# Ly6d (Lymphocyte antigen 6D) in Mus musculus [P35459]

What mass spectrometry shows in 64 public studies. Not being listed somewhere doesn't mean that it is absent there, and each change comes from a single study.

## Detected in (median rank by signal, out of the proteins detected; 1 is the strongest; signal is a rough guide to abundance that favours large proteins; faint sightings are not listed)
* paw skin; no. 92 of 6900 (2 studies, 61 to 120)
* urine; no. 32 of 500 (8 studies, middle half 27 to 190)
* saliva; no. 110 of 2700 (1 study)
* B cells; no. 960 of 6500 (3 studies, 480 to 1900)
* marginal zone B cells; no. 840 of 4900 (1 study)
* splenic marginal zone B cells; no. 840 of 4900 (1 study)
* spleen; no. 1100 of 7500 (7 studies, 240 to 3600)
* stomach; no. 1200 of 8000 (2 studies, 830 to 1500)
* skin; no. 690 of 2600 (4 studies, 81 to 1500)
* forepaw; no. 880 of 3500 (1 study)
* EpH4 cells; no. 660 of 1800 (1 study)
* back skin; no. 940 of 3600 (1 study)
* peritoneal exudate cells; no. 1200 of 4700 (1 study)
* splenic red pulp macrophages; no. 1500 of 6400 (1 study)
* ear dermis; no. 860 of 2000 (1 study)
* activated B cells; no. 1800 of 7800 (2 studies, 1300 to 2300)
* back skin dermis; no. 1200 of 1900 (1 study)
* thymus; no. 2500 of 7800 (3 studies, 200 to 4400)
* T cells; no. 2400 of 6100 (1 study)
* bone marrow; no. 2400 of 5700 (2 studies, 1400 to 3400)
* lineage-negative bone marrow cells; no. 2300 of 4000 (1 study)
* gastric epithelial cells; no. 2500 of 4400 (1 study)
* hepatocytes; no. 3700 of 7100 (2 studies, 2600 to 4900)
* intestine; no. 4000 of 8000 (1 study)
* CD4+ T cells; no. 4500 of 7200 (2 studies, 4200 to 4800)
* colon; no. 5800 of 9400 (2 studies, 4700 to 7000)

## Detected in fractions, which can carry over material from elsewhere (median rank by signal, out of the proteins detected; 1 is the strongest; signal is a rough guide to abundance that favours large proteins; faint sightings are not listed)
* TKE2 cells, extracellular vesicles; no. 47 of 1200 (1 study)

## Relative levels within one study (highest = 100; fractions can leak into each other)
* paw skin 100

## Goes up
* primary B cells from mouse lymph nodes; MYCi361 vs untreated, both activated: 2.5-fold (n=3)
* splenic CD23+ B cells from mice, purified and stimulated in vitro; TLR9 ligand added vs none, in wild-type B cells stimulated with anti-IgM and anti-CD40: 1.7-fold (n=4)
* splenic CD23+ B cells from mice, purified and stimulated in vitro; TLR9 ligand added vs none, in Rock1 knockout B cells stimulated with anti-IgM and anti-CD40: 1.8-fold (n=4)
* B cells purified from lymph nodes of adult C57BL/6 mice; anti-CD40 (40 h) vs naive: 1.8-fold (n=3)
* decellularized extracellular matrix of colon from mice; DSS colitis day 10 vs healthy: 2.2-fold (n=5)
* decellularized extracellular matrix of colon from mice; DSS colitis day 38 vs healthy: 6.5-fold (n=5)
* decellularized extracellular matrix of colon from mice; DSS colitis day 80 vs healthy: 2.8-fold (n=5)
* isolated colonic epithelial cells of mice; epithelial Dhps deletion vs floxed control, both infected with Citrobacter rodentium: quantified only in Dhps KO infected (n=3)
* primary hepatocytes isolated from mouse liver, cultured; Lrrc58 siRNA B vs scramble siRNA: 1.3-fold (n=5)
* intestinal epithelial cells isolated from the colon of mice; wild-type Citrobacter rodentium infection vs uninfected: 5.2-fold (n=2)
* cultured mouse keratinocytes co-cultured with dermal fibroblasts; Foxn1 overexpression vs GFP control, both in normoxia: 1.7-fold
* kidney of mice with hepatocyte-specific Uox deletion and control mice; liver-specific Uox knockout vs control: 2.5-fold (n=6)
* mitochondria isolated from liver of adult C3H/HeJ mice; DEN-induced tumor vs saline-treated liver: 10-fold (n=8)
* mitochondria isolated from liver of adult C3H/HeJ mice; DEN-induced tumor vs nontumor tissue of DEN-treated mice: 9.4-fold (n=9)
* liver of male C57BL/6 mice; CCl4 vs olive oil control: 3.6-fold (n=3)
* livers of adult female mice after 24 h fasting; hepatocyte Tsc1 knockout vs wild type: 1.5-fold (n=4)
* livers of adult female mice after 24 h fasting; hepatocyte Tsc1 knockout with RagA GTP vs wild type: 4.1-fold (n=4)
* liver of mice; advanced NASH (fibrotic) vs normal: quantified only in NASH liver (n=8)
* liver of female Lal-/- (lysosomal acid lipase-deficient) mice; lanifibranor (30 mg/kg, 21 days) vs vehicle: 3.3-fold (n=4)
* liver of mice; liver-specific Lonp1 knockout vs wild type: quantified only in Lonp1 knockout (n=3)
* cytoplasmic fraction of livers from 3-month-old C57BL/6 mice; hepatocyte-specific Atg7 knockout vs control: 48-fold
* cytoplasmic fraction of livers from 3-month-old C57BL/6 mice; hepatocyte Atg7 knockout with p62 S351A vs control: 34-fold
* liver of adult male CD2F1 mice; C26 tumour-bearing cachexia vs PBS control, both vehicle-treated: quantified only in cachexia vehicle (n=4)
* liver of mice; with gut microbiota vs germ-free, both fed high linoleic safflower oil diet: quantified only in MPF linoleic (n=5)
* liver of mice; with gut microbiota vs germ-free, both fed palm oil diet: quantified only in MPF palm (n=5)
* primary hepatocytes isolated from liver of adult male C57BL/6NTac mice and 2D-cultured vs liver of adult male C57BL/6NTac mice; 24 h 2D culture of primary hepatocytes vs whole liver: quantified only in Cultured 24 h (n=8)
* back skin of adult mice; imiquimod with vehicle gel vs vehicle gel only: 1.5-fold (n=6)
* spleen of C57BL/6J mice; 4 weeks vs 1 week of age: 4.7-fold (n=10)

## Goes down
* primary B cells from mouse lymph nodes; activated vs naive: 36-fold (n=3)
* CD19+ B cells sorted from lymph nodes of adult C57BL/6 mice; LPS and IL-4 (24 h) vs naive: 1.6-fold (n=3)
* B cells purified from lymph nodes of adult C57BL/6 mice; anti-CD40 + IL-4 (40 h) vs naive: 3.8-fold (n=3)
* B cells purified from lymph nodes of adult C57BL/6 mice; anti-IgM + anti-CD40 + IL-4 (40 h) vs naive: 27-fold (n=3)
* B cells purified from lymph nodes of adult C57BL/6 mice; anti-IgM + IL-4 (40 h) vs naive: 18-fold (n=3)
* membrane fraction of bone marrow cells from INR leukemic mice cultured ex vivo; methyl beta-cyclodextrin (24 h) vs vehicle: 2.3-fold (n=3)
* CD8+ T cells from wild-type mice; CD3/CD28 stimulation for 48 h vs not stimulated, Foxk1 knockout: quantified only in KO unstimulated (n=4)
* liver of male C57BL/6 mice; NPLC0393 vs no NPLC0393, both with CCl4: 3.2-fold (n=3)
* cytoplasmic fraction of livers from 3-month-old C57BL/6 mice; p62 T352A knock-in vs p62 wild type, both with hepatocyte Atg7 knockout: 14-fold
* urine of mice; 2 weeks of hormone pellet vs before treatment: 3.8-fold (n=8)
* urine of mice; 4 weeks of hormone pellet vs before treatment: 2.7-fold (n=8)

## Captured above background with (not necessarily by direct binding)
* streptavidin pull-downs of biotin-tagged proteins from OT-1 CD8+ T cells on DNA tension probe surfaces presenting pMHC N4; lock-HRP conjugate vs unlinked lock and HRP mixture, on pMHC N4 probes: 2.8-fold (n=3)

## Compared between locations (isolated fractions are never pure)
* Mus musculus; cTECs vs mTECs: 1.8-fold lower (n=3)
* Mus musculus; sorted mast cells vs total peritoneal exudate cells: 3.5-fold lower (n=6)
* Mus musculus; pDC vs cDC1: 2.5-fold higher (n=4)
* Mus musculus; pDC vs cDC2: 4.2-fold higher (n=4)